TG 20:5_40:8

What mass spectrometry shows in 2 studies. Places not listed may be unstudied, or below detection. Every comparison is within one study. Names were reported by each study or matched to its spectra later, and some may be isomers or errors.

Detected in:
liver (Mus musculus)  1 study
liver tumor (Mus musculus)  1 study

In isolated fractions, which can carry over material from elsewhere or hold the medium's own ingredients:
SH-SY5Y cells, endolysosomes (Homo sapiens)  1 study